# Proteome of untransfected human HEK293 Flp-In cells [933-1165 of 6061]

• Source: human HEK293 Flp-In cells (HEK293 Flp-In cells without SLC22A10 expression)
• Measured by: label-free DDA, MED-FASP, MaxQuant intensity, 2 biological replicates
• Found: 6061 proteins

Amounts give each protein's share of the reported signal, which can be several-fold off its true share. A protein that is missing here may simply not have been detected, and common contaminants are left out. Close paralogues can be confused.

| Rank | Symbol | Accession | Protein name | Share (%) | Detected in |
| --- | --- | --- | --- | --- | --- |
| 933 | CYC1 | P08574 | Cytochrome c1, heme protein, mitochondrial | 0.018 | 2/2 |
| 934 | YLPM1 | P49750 | YLP motif-containing protein 1 | 0.017 | 2/2 |
| 935 | OGDH | Q02218 | 2-oxoglutarate dehydrogenase complex component E1 | 0.017 | 2/2 |
| 936 | PRPF3 | O43395 | U4/U6 small nuclear ribonucleoprotein Prp3 | 0.017 | 2/2 |
| 937 | SMARCE1 | Q969G3 | SWI/SNF-related matrix-associated actin-dependent regulator of chromatin subfamily E member 1 | 0.017 | 2/2 |
| 938 | RCN2 | Q14257 | Reticulocalbin-2 | 0.017 | 2/2 |
| 939 | PHIP | Q8WWQ0 | PH-interacting protein | 0.017 | 2/2 |
| 940 | REEP5 | Q00765 | Receptor expression-enhancing protein 5 | 0.017 | 2/2 |
| 941 | MTA2 | O94776 | Metastasis-associated protein MTA2 | 0.017 | 2/2 |
| 942 | GNB2 | P62879 | Guanine nucleotide-binding protein G(I)/G(S)/G(T) subunit beta-2 | 0.017 | 2/2 |
| 943 | TPT1 | P13693 | Translationally-controlled tumor protein | 0.017 | 2/2 |
| 944 | POLR2B | P30876 | DNA-directed RNA polymerase II subunit RPB2 | 0.017 | 2/2 |
| 945 | NDUFV1 | P49821 | NADH dehydrogenase [ubiquinone] flavoprotein 1, mitochondrial | 0.017 | 2/2 |
| 946 | P4HA1 | P13674 | Prolyl 4-hydroxylase subunit alpha-1 | 0.017 | 2/2 |
| 947 | ACADSB | P45954 | Short/branched chain specific acyl-CoA dehydrogenase, mitochondrial | 0.017 | 2/2 |
| 948 | GNAS | Q5JWF2 | Guanine nucleotide-binding protein G(s) subunit alpha isoforms XLas | 0.017 | 2/2 |
| 949 | NIPSNAP1 | Q9BPW8 | Protein NipSnap homolog 1 | 0.017 | 2/2 |
| 950 | CDK1 | P06493 | Cyclin-dependent kinase 1 | 0.017 | 2/2 |
| 951 | SCRIB | Q14160 | Protein scribble homolog | 0.017 | 2/2 |
| 952 | RRM1 | P23921 | Ribonucleoside-diphosphate reductase large subunit | 0.017 | 2/2 |
| 953 | EIF6 | P56537 | Eukaryotic translation initiation factor 6 | 0.017 | 2/2 |
| 954 | CISD2 | Q8N5K1 | CDGSH iron-sulfur domain-containing protein 2 | 0.017 | 2/2 |
| 955 | RPL7L1 | Q6DKI1 | Ribosomal protein uL30-like | 0.017 | 2/2 |
| 956 | PPP5C | P53041 | Serine/threonine-protein phosphatase 5 | 0.017 | 2/2 |
| 957 | ATP1B1 | P05026 | Sodium/potassium-transporting ATPase subunit beta-1 | 0.017 | 2/2 |
| 958 | MCCC2 | Q9HCC0 | Methylcrotonoyl-CoA carboxylase beta chain, mitochondrial | 0.017 | 2/2 |
| 959 | TRMT10C | Q7L0Y3 | tRNA methyltransferase 10 homolog C | 0.017 | 2/2 |
| 960 | STUB1 | Q9UNE7 | E3 ubiquitin-protein ligase CHIP | 0.017 | 2/2 |
| 961 | IVD | P26440 | Isovaleryl-CoA dehydrogenase, mitochondrial | 0.017 | 2/2 |
| 962 | CPSF1 | Q10570 | Cleavage and polyadenylation specificity factor subunit 1 | 0.017 | 2/2 |
| 963 | CKAP5 | Q14008 | Cytoskeleton-associated protein 5 | 0.017 | 2/2 |
| 964 | TJP1 | Q07157 | Tight junction protein 1 | 0.017 | 2/2 |
| 965 | PSMA2 | P25787 | Proteasome subunit alpha type-2 | 0.017 | 2/2 |
| 966 | CSNK2A1/CSNK2A3 | P68400 | Casein kinase II subunit alpha | 0.017 | 2/2 |
| 967 | ABCD3 | P28288 | ATP-binding cassette sub-family D member 3 | 0.017 | 2/2 |
| 968 | CDC37 | Q16543 | Hsp90 co-chaperone Cdc37 | 0.017 | 2/2 |
| 969 | CISD1 | Q9NZ45 | CDGSH iron-sulfur domain-containing protein 1 | 0.017 | 2/2 |
| 970 | SKP1 | P63208 | S-phase kinase-associated protein 1 | 0.017 | 2/2 |
| 971 | ALDH6A1 | Q02252 | Methylmalonate-semialdehyde/malonate-semialdehyde dehydrogenase [acylating], mitochondrial | 0.017 | 2/2 |
| 972 | ZMPSTE24 | O75844 | CAAX prenyl protease 1 homolog | 0.017 | 2/2 |
| 973 | PFKL | P17858 | ATP-dependent 6-phosphofructokinase, liver type | 0.017 | 2/2 |
| 974 | TPP2 | P29144 | Tripeptidyl-peptidase 2 | 0.017 | 2/2 |
| 975 | ZNF638 | Q14966 | Zinc finger protein 638 | 0.017 | 2/2 |
| 976 | ZNF512 | Q96ME7 | Zinc finger protein 512 | 0.017 | 2/2 |
| 977 | PREP | P48147 | Prolyl endopeptidase | 0.016 | 2/2 |
| 978 | DNMT1 | P26358 | DNA (cytosine-5)-methyltransferase 1 | 0.016 | 2/2 |
| 979 | RAB10 | P61026 | Ras-related protein Rab-10 | 0.016 | 2/2 |
| 980 | DNAJB11 | Q9UBS4 | DnaJ homolog subfamily B member 11 | 0.016 | 2/2 |
| 981 | ACTR1A | P61163 | Alpha-centractin | 0.016 | 2/2 |
| 982 | RPL36AL/RPL36A | Q969Q0 | Ribosomal protein eL42-like | 0.016 | 2/2 |
| 983 | CNP | P09543 | 2',3'-cyclic-nucleotide 3'-phosphodiesterase | 0.016 | 2/2 |
| 984 | THOC1 | Q96FV9 | THO complex subunit 1 | 0.016 | 2/2 |
| 985 | CSTF3 | Q12996 | Cleavage stimulation factor subunit 3 | 0.016 | 2/2 |
| 986 | FMC1/LUC7L2 | Q96HJ9 | Protein FMC1 homolog | 0.016 | 2/2 |
| 987 | FDXR | P22570 | NADPH:adrenodoxin oxidoreductase, mitochondrial | 0.016 | 2/2 |
| 988 | PSMA3 | P25788 | Proteasome subunit alpha type-3 | 0.016 | 2/2 |
| 989 | RAB2A | P61019 | Ras-related protein Rab-2A | 0.016 | 2/2 |
| 990 | ACOT7 | O00154 | Cytosolic acyl coenzyme A thioester hydrolase | 0.016 | 2/2 |
| 991 | BZW1 | Q7L1Q6 | eIF5-mimic protein 2 | 0.016 | 2/2 |
| 992 | LAS1L | Q9Y4W2 | Ribosomal biogenesis protein LAS1L | 0.016 | 2/2 |
| 993 | GSR | P00390 | Glutathione reductase, mitochondrial | 0.016 | 2/2 |
| 994 | RPL34 | P49207 | Large ribosomal subunit protein eL34 | 0.016 | 2/2 |
| 995 | PSMD6 | Q15008 | 26S proteasome non-ATPase regulatory subunit 6 | 0.016 | 2/2 |
| 996 | SAMM50 | Q9Y512 | Sorting and assembly machinery component 50 homolog | 0.016 | 2/2 |
| 997 | GOT1 | P17174 | Aspartate aminotransferase, cytoplasmic | 0.016 | 2/2 |
| 998 | USP5 | P45974 | Ubiquitin carboxyl-terminal hydrolase 5 | 0.016 | 2/2 |
| 999 | ATAD2 | Q6PL18 | ATPase family AAA domain-containing protein 2 | 0.016 | 2/2 |
| 1000 | ASNS | P08243 | Asparagine synthetase [glutamine-hydrolyzing] | 0.016 | 2/2 |
| 1001 | SUB1 | P53999 | Activated RNA polymerase II transcriptional coactivator p15 | 0.016 | 2/2 |
| 1002 | SEPTIN2 | Q15019 | Septin-2 | 0.016 | 2/2 |
| 1003 | RPL38 | P63173 | Large ribosomal subunit protein eL38 | 0.016 | 2/2 |
| 1004 | NDUFA9 | Q16795 | NADH dehydrogenase [ubiquinone] 1 alpha subcomplex subunit 9, mitochondrial | 0.016 | 2/2 |
| 1005 | TXNDC12 | O95881 | Thioredoxin domain-containing protein 12 | 0.016 | 2/2 |
| 1006 | ACOT1/ACOT2 | Q86TX2 | Acyl-coenzyme A thioesterase 1 | 0.016 | 2/2 |
| 1007 | RDH11 | Q8TC12 | Retinol dehydrogenase 11 | 0.016 | 2/2 |
| 1008 | YARS2 | Q9Y2Z4 | Tyrosine--tRNA ligase, mitochondrial | 0.016 | 2/2 |
| 1009 | POGZ | Q7Z3K3 | Pogo transposable element with ZNF domain | 0.016 | 2/2 |
| 1010 | H2AC25/H2AC4 | Q7L7L0 | Histone H2A type 3 | 0.016 | 1/2 |
| 1011 | EIF4G2 | P78344 | Eukaryotic translation initiation factor 4 gamma 2 | 0.016 | 2/2 |
| 1012 | GLG1 | Q92896 | Golgi apparatus protein 1 | 0.016 | 2/2 |
| 1013 | RTN3 | O95197 | Reticulon-3 | 0.016 | 2/2 |
| 1014 | HSPA4L | O95757 | Heat shock 70 kDa protein 4L | 0.016 | 2/2 |
| 1015 | ELAC2 | Q9BQ52 | Zinc phosphodiesterase ELAC protein 2 | 0.016 | 2/2 |
| 1016 | WDR1 | O75083 | WD repeat-containing protein 1 | 0.016 | 2/2 |
| 1017 | UBQLN1 | Q9UMX0 | Ubiquilin-1 | 0.015 | 2/2 |
| 1018 | H1-0 | P07305 | Histone H1.0 | 0.015 | 2/2 |
| 1019 | MYL12B | O14950 | Myosin regulatory light chain 12B | 0.015 | 1/2 |
| 1020 | NAMPT | P43490 | Nicotinamide phosphoribosyltransferase | 0.015 | 2/2 |
| 1021 | ECI1 | P42126 | Enoyl-CoA delta isomerase 1, mitochondrial | 0.015 | 2/2 |
| 1022 | MSH6 | P52701 | DNA mismatch repair protein Msh6 | 0.015 | 2/2 |
| 1023 | FANCD2 | Q9BXW9 | Fanconi anemia group D2 protein | 0.015 | 2/2 |
| 1024 | DNAJA2 | O60884 | DnaJ homolog subfamily A member 2 | 0.015 | 2/2 |
| 1025 | TBCA | O75347 | Tubulin-specific chaperone A | 0.015 | 2/2 |
| 1026 | MSH2 | P43246 | DNA mismatch repair protein Msh2 | 0.015 | 2/2 |
| 1027 | WARS1 | P23381 | Tryptophan--tRNA ligase, cytoplasmic | 0.015 | 2/2 |
| 1028 | RPL28 | P46779 | Large ribosomal subunit protein eL28 | 0.015 | 2/2 |
| 1029 | SLC25A4 | P12235 | ADP/ATP translocase 1 | 0.015 | 2/2 |
| 1030 | GEMIN5 | Q8TEQ6 | Gem-associated protein 5 | 0.015 | 2/2 |
| 1031 | SEC22B | O75396 | Vesicle-trafficking protein SEC22b | 0.015 | 2/2 |
| 1032 | NOL10 | Q9BSC4 | Nucleolar protein 10 | 0.015 | 2/2 |
| 1033 | TIMM13 | Q9Y5L4 | Mitochondrial import inner membrane translocase subunit Tim13 | 0.015 | 2/2 |
| 1034 | MAZ | P56270 | Myc-associated zinc finger protein | 0.015 | 2/2 |
| 1035 | SSR1 | P43307 | Translocon-associated protein subunit alpha | 0.015 | 2/2 |
| 1036 | CYB5A | P00167 | Cytochrome b5 | 0.015 | 2/2 |
| 1037 | CTNNBL1 | Q8WYA6 | Beta-catenin-like protein 1 | 0.015 | 2/2 |
| 1038 | AHSA1 | O95433 | Activator of 90 kDa heat shock protein ATPase homolog 1 | 0.015 | 2/2 |
| 1039 | RNPEP | Q9H4A4 | Aminopeptidase B | 0.015 | 2/2 |
| 1040 | MYO1B | O43795 | Unconventional myosin-Ib | 0.015 | 2/2 |
| 1041 | NMT1 | P30419 | Glycylpeptide N-tetradecanoyltransferase 1 | 0.015 | 2/2 |
| 1042 | ARGLU1 | Q9NWB6 | Arginine and glutamate-rich protein 1 | 0.015 | 2/2 |
| 1043 | PRPF4 | O43172 | U4/U6 small nuclear ribonucleoprotein Prp4 | 0.015 | 2/2 |
| 1044 | SAR1A | Q9NR31 | Small COPII coat GTPase SAR1A | 0.015 | 2/2 |
| 1045 | PGM1 | P36871 | Phosphoglucomutase-1 | 0.015 | 2/2 |
| 1046 | RAB14 | P61106 | Ras-related protein Rab-14 | 0.015 | 2/2 |
| 1047 | RPF2 | Q9H7B2 | Ribosome production factor 2 homolog | 0.015 | 2/2 |
| 1048 | MTDH | Q86UE4 | Protein LYRIC | 0.015 | 2/2 |
| 1049 | ATP6V1A | P38606 | V-type proton ATPase catalytic subunit A | 0.015 | 2/2 |
| 1050 | DDX24 | Q9GZR7 | ATP-dependent RNA helicase DDX24 | 0.015 | 2/2 |
| 1051 | PSME3 | P61289 | Proteasome activator complex subunit 3 | 0.015 | 2/2 |
| 1052 | FDFT1 | P37268 | Squalene synthase | 0.015 | 2/2 |
| 1053 | UPF1 | Q92900 | Regulator of nonsense transcripts 1 | 0.015 | 2/2 |
| 1054 | ATP5MK | Q96IX5 | ATP synthase F(0) complex subunit k, mitochondrial | 0.015 | 2/2 |
| 1055 | CLPX | O76031 | ATP-dependent clpX-like chaperone, mitochondrial | 0.015 | 2/2 |
| 1056 | HNRNPH2 | P55795 | Heterogeneous nuclear ribonucleoprotein H2 | 0.015 | 2/2 |
| 1057 | RRP1 | P56182 | Ribosomal RNA processing protein 1 homolog A | 0.015 | 2/2 |
| 1058 | SACM1L | Q9NTJ5 | Phosphatidylinositol-3-phosphatase SAC1 | 0.015 | 2/2 |
| 1059 | LRRC47 | Q8N1G4 | Leucine-rich repeat-containing protein 47 | 0.015 | 2/2 |
| 1060 | SUCLG2 | Q96I99 | Succinate--CoA ligase [GDP-forming] subunit beta, mitochondrial | 0.015 | 2/2 |
| 1061 | LIMA1 | Q9UHB6 | LIM domain and actin-binding protein 1 | 0.014 | 2/2 |
| 1062 | PRRC2C | Q9Y520 | Protein PRRC2C | 0.014 | 2/2 |
| 1063 | MPHOSPH10 | O00566 | U3 small nucleolar ribonucleoprotein protein MPP10 | 0.014 | 2/2 |
| 1064 | PMPCA | Q10713 | Mitochondrial-processing peptidase subunit alpha | 0.014 | 2/2 |
| 1065 | ATAD1 | Q8NBU5 | Outer mitochondrial transmembrane helix translocase | 0.014 | 2/2 |
| 1066 | ATP2B4 | P23634 | Plasma membrane calcium-transporting ATPase 4 | 0.014 | 2/2 |
| 1067 | DCTN2 | Q13561 | Dynactin subunit 2 | 0.014 | 2/2 |
| 1068 | SLTM | Q9NWH9 | SAFB-like transcription modulator | 0.014 | 2/2 |
| 1069 | PTRH2 | Q9Y3E5 | Peptidyl-tRNA hydrolase 2, mitochondrial | 0.014 | 2/2 |
| 1070 | SSR4 | P51571 | Translocon-associated protein subunit delta | 0.014 | 2/2 |
| 1071 | ADH5 | P11766 | Alcohol dehydrogenase class-3 | 0.014 | 2/2 |
| 1072 | EIF3G | O75821 | Eukaryotic translation initiation factor 3 subunit G | 0.014 | 2/2 |
| 1073 | EIF1AX/EIF1AY | P47813 | Eukaryotic translation initiation factor 1A, X-chromosomal | 0.014 | 2/2 |
| 1074 | TOMM6 | Q96B49 | Mitochondrial import receptor subunit TOM6 homolog | 0.014 | 2/2 |
| 1075 | LARP1 | Q6PKG0 | La-related protein 1 | 0.014 | 2/2 |
| 1076 | THOC5 | Q13769 | THO complex subunit 5 | 0.014 | 2/2 |
| 1077 | SEC13 | P55735 | Protein SEC13 homolog | 0.014 | 2/2 |
| 1078 | CPOX | P36551 | Oxygen-dependent coproporphyrinogen-III oxidase, mitochondrial | 0.014 | 2/2 |
| 1079 | MARCKSL1 | P49006 | MARCKS-related protein | 0.014 | 2/2 |
| 1080 | CELF1 | Q92879 | CUGBP Elav-like family member 1 | 0.014 | 2/2 |
| 1081 | CSNK2B | P67870 | Casein kinase II subunit beta | 0.014 | 2/2 |
| 1082 | RBM15 | Q96T37 | RNA-binding protein 15 | 0.014 | 2/2 |
| 1083 | EIF5 | P55010 | Eukaryotic translation initiation factor 5 | 0.014 | 2/2 |
| 1084 | SUGP2 | Q8IX01 | SURP and G-patch domain-containing protein 2 | 0.014 | 2/2 |
| 1085 | PPP1CB | P62140 | Serine/threonine-protein phosphatase PP1-beta catalytic subunit | 0.014 | 2/2 |
| 1086 | PCYOX1 | Q9UHG3 | Prenylcysteine oxidase 1 | 0.014 | 2/2 |
| 1087 | CTNND1 | O60716 | Catenin delta-1 | 0.014 | 2/2 |
| 1088 | NDUFAB1 | O14561 | Acyl carrier protein, mitochondrial | 0.014 | 2/2 |
| 1089 | SRSF4 | Q08170 | Serine/arginine-rich splicing factor 4 | 0.014 | 2/2 |
| 1090 | CPT2 | P23786 | Carnitine O-palmitoyltransferase 2, mitochondrial | 0.014 | 2/2 |
| 1091 | RPL26/RPL26L1 | P61254 | Large ribosomal subunit protein uL24 | 0.014 | 2/2 |
| 1092 | SMARCC1 | Q92922 | SWI/SNF complex subunit SMARCC1 | 0.014 | 2/2 |
| 1093 | ZNF207 | O43670 | BUB3-interacting and GLEBS motif-containing protein ZNF207 | 0.014 | 2/2 |
| 1094 | NDUFA4 | O00483 | Cytochrome c oxidase subunit NDUFA4 | 0.014 | 2/2 |
| 1095 | SCFD1 | Q8WVM8 | Sec1 family domain-containing protein 1 | 0.014 | 2/2 |
| 1096 | AP2A1 | O95782 | AP-2 complex subunit alpha-1 | 0.014 | 2/2 |
| 1097 | FAU | P62861 | Ubiquitin-like FUBI-ribosomal protein eS30 fusion protein | 0.014 | 2/2 |
| 1098 | SLIRP | Q9GZT3 | SRA stem-loop-interacting RNA-binding protein, mitochondrial | 0.014 | 2/2 |
| 1099 | JPT1 | Q9UK76 | Jupiter microtubule associated homolog 1 | 0.014 | 2/2 |
| 1100 | TRA2A | Q13595 | Transformer-2 protein homolog alpha | 0.014 | 2/2 |
| 1101 | WBP11 | Q9Y2W2 | WW domain-binding protein 11 | 0.014 | 2/2 |
| 1102 | ZC3H11A | O75152 | Zinc finger CCCH domain-containing protein 11A | 0.014 | 2/2 |
| 1103 | EEF1E1 | O43324 | Eukaryotic translation elongation factor 1 epsilon-1 | 0.014 | 2/2 |
| 1104 | UBE2L3 | P68036 | Ubiquitin-conjugating enzyme E2 L3 | 0.014 | 2/2 |
| 1105 | RNH1 | P13489 | Ribonuclease inhibitor | 0.014 | 2/2 |
| 1106 | KCTD12 | Q96CX2 | BTB/POZ domain-containing protein KCTD12 | 0.014 | 2/2 |
| 1107 | NCAPD2 | Q15021 | Condensin complex subunit 1 | 0.014 | 2/2 |
| 1108 | SUGT1 | Q9Y2Z0 | Protein SGT1 homolog | 0.014 | 2/2 |
| 1109 | PSMD12 | O00232 | 26S proteasome non-ATPase regulatory subunit 12 | 0.014 | 2/2 |
| 1110 | ACTR3 | P61158 | Actin-related protein 3 | 0.014 | 2/2 |
| 1111 | GLA | P06280 | Alpha-galactosidase A | 0.014 | 2/2 |
| 1112 | DNTTIP2 | Q5QJE6 | Deoxynucleotidyltransferase terminal-interacting protein 2 | 0.014 | 2/2 |
| 1113 | SURF4 | O15260 | Surfeit locus protein 4 | 0.014 | 2/2 |
| 1114 | DDX6 | P26196 | Probable ATP-dependent RNA helicase DDX6 | 0.014 | 2/2 |
| 1115 | CPSF2 | Q9P2I0 | Cleavage and polyadenylation specificity factor subunit 2 | 0.014 | 2/2 |
| 1116 | SRPRA | P08240 | Signal recognition particle receptor subunit alpha | 0.014 | 2/2 |
| 1117 | HIBCH | Q6NVY1 | 3-hydroxyisobutyryl-CoA hydrolase, mitochondrial | 0.014 | 2/2 |
| 1118 | MTX2 | O75431 | Metaxin-2 | 0.014 | 2/2 |
| 1119 | NIP7 | Q9Y221 | 60S ribosome subunit biogenesis protein NIP7 homolog | 0.014 | 2/2 |
| 1120 | ERLIN2 | O94905 | Erlin-2 | 0.014 | 2/2 |
| 1121 | TOR1AIP1 | Q5JTV8 | Torsin-1A-interacting protein 1 | 0.014 | 2/2 |
| 1122 | RPL37A | P61513 | Large ribosomal subunit protein eL43 | 0.014 | 2/2 |
| 1123 | MYO1C | O00159 | Unconventional myosin-Ic | 0.014 | 2/2 |
| 1124 | RPA2 | P15927 | Replication protein A 32 kDa subunit | 0.014 | 2/2 |
| 1125 | MRE11 | P49959 | Double-strand break repair protein MRE11 | 0.014 | 2/2 |
| 1126 | HM13 | Q8TCT9 | Signal peptide peptidase | 0.013 | 2/2 |
| 1127 | UBE2M | P61081 | NEDD8-conjugating enzyme Ubc12 | 0.013 | 2/2 |
| 1128 | PPA2 | Q9H2U2 | Inorganic pyrophosphatase 2, mitochondrial | 0.013 | 2/2 |
| 1129 | GLYR1 | Q49A26 | Cytokine-like nuclear factor N-PAC | 0.013 | 2/2 |
| 1130 | CTNNB1 | P35222 | Catenin beta-1 | 0.013 | 2/2 |
| 1131 | MTHFD2 | P13995 | Bifunctional methylenetetrahydrofolate dehydrogenase/cyclohydrolase, mitochondrial | 0.013 | 2/2 |
| 1132 | NAA15 | Q9BXJ9 | N-alpha-acetyltransferase 15, NatA auxiliary subunit | 0.013 | 2/2 |
| 1133 | TOMM5 | Q8N4H5 | Mitochondrial import receptor subunit TOM5 homolog | 0.013 | 2/2 |
| 1134 | CLPB | Q9H078 | Mitochondrial disaggregase | 0.013 | 2/2 |
| 1135 | IPO9 | Q96P70 | Importin-9 | 0.013 | 2/2 |
| 1136 | USP14 | P54578 | Ubiquitin carboxyl-terminal hydrolase 14 | 0.013 | 2/2 |
| 1137 | SEC61A1 | P61619 | Protein transport protein Sec61 subunit alpha isoform 1 | 0.013 | 2/2 |
| 1138 | NUDT19 | A8MXV4 | Acyl-coenzyme A diphosphatase NUDT19 | 0.013 | 2/2 |
| 1139 | CDC42 | P60953 | Cell division control protein 42 homolog | 0.013 | 2/2 |
| 1140 | CPSF3 | Q9UKF6 | Cleavage and polyadenylation specificity factor subunit 3 | 0.013 | 2/2 |
| 1141 | GARS1 | P41250 | Glycine--tRNA ligase | 0.013 | 2/2 |
| 1142 | ACAD9 | Q9H845 | Complex I assembly factor ACAD9, mitochondrial | 0.013 | 2/2 |
| 1143 | B2M | P61769 | Beta-2-microglobulin | 0.013 | 2/2 |
| 1144 | AKR1A1 | P14550 | Aldo-keto reductase family 1 member A1 | 0.013 | 2/2 |
| 1145 | PTCD3 | Q96EY7 | Small ribosomal subunit protein mS39 | 0.013 | 2/2 |
| 1146 | KDM1A | O60341 | Lysine-specific histone demethylase 1A | 0.013 | 2/2 |
| 1147 | PDAP1 | Q13442 | 28 kDa heat- and acid-stable phosphoprotein | 0.013 | 2/2 |
| 1148 | DCTN1 | Q14203 | Dynactin subunit 1 | 0.013 | 2/2 |
| 1149 | AQR | O60306 | RNA helicase aquarius | 0.013 | 2/2 |
| 1150 | RAB21 | Q9UL25 | Ras-related protein Rab-21 | 0.013 | 2/2 |
| 1151 | FARSA | Q9Y285 | Phenylalanine--tRNA ligase alpha subunit | 0.013 | 2/2 |
| 1152 | RRP9 | O43818 | U3 small nucleolar RNA-interacting protein 2 | 0.013 | 2/2 |
| 1153 | BPTF | Q12830 | Nucleosome-remodeling factor subunit BPTF | 0.013 | 2/2 |
| 1154 | AARS2 | Q5JTZ9 | Alanine--tRNA ligase, mitochondrial | 0.013 | 2/2 |
| 1155 | NDUFB10 | O96000 | NADH dehydrogenase [ubiquinone] 1 beta subcomplex subunit 10 | 0.013 | 2/2 |
| 1156 | GAR1 | Q9NY12 | H/ACA ribonucleoprotein complex subunit 1 | 0.013 | 2/2 |
| 1157 | LAMC1 | P11047 | Laminin subunit gamma-1 | 0.013 | 2/2 |
| 1158 | SEPTIN9 | Q9UHD8 | Septin-9 | 0.013 | 2/2 |
| 1159 | MYEF2 | Q9P2K5 | Myelin expression factor 2 | 0.013 | 2/2 |
| 1160 | GATAD2B | Q8WXI9 | Transcriptional repressor p66-beta | 0.013 | 2/2 |
| 1161 | ALDOC | P09972 | Fructose-bisphosphate aldolase C | 0.013 | 2/2 |
| 1162 | ACTR2 | P61160 | Actin-related protein 2 | 0.013 | 2/2 |
| 1163 | GOLGB1 | Q14789 | Golgin subfamily B member 1 | 0.013 | 2/2 |
| 1164 | ELOC | Q15369 | Elongin-C | 0.013 | 2/2 |
| 1165 | GRSF1 | Q12849 | G-rich sequence factor 1 | 0.013 | 2/2 |